**At1g33700 (Non-lysosomal glucosylceramidase), Arabidopsis thaliana**

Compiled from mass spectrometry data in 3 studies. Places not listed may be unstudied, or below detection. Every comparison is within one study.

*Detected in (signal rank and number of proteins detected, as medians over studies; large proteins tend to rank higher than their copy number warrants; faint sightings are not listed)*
  root — rank 2000 of 7100 (2 studies, 1800 to 2100)

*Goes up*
  whole seedlings of Arabidopsis thaliana Col-0 grown 3 days in the dark | 24 h white light vs 0 h (etiolated) | 9.5x (n=3)
  whole seedlings of Arabidopsis thaliana Col-0 grown 3 days in the dark | 48 h white light vs 0 h (etiolated) | 17x (n=3)
  whole seedlings of Arabidopsis thaliana Col-0 grown 3 days in the dark | 72 h white light vs 0 h (etiolated) | 34x (n=3)
  whole seedlings of Arabidopsis thaliana Col-0 grown 3 days in the dark | 96 h white light vs 0 h (etiolated) | 31x (n=3)